## Gallus gallus LOC100857892 – NIDO domain-containing protein

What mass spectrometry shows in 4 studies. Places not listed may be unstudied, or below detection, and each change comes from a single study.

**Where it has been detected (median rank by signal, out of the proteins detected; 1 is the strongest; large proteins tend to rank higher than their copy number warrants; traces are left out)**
• blood plasma | #80 of 410 (2 studies, 49 to 110)

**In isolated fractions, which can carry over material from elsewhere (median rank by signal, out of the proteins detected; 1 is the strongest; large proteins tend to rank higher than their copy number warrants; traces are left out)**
• egg yolk, extracellular vesicles | #140 of 490 (1 study)

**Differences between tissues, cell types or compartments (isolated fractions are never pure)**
• migrasomes (collagen) vs cell body — Gallus gallus embryo cells — 5-fold higher (n=3)